**Zea mays A0A804P2H5, 50S ribosomal protein L21_ chloroplastic**

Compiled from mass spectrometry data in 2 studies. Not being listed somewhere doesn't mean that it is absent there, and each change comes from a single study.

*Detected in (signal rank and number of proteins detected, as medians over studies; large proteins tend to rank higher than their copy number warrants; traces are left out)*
- leaf | rank 660 of 1400 (2 studies, 420 to 900)

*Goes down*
- low nitrogen (10% N) vs high nitrogen (100% N), in leaves of popcorn inbred line P2 (high nitrogen use efficiency) at V6 stage: 2.1-fold (n=3)
- PEG osmotic stress vs control in sensitive line, in leaves of popcorn maize seedlings of the osmotic-sensitive inbred line 1877-3: 4.6-fold (n=3)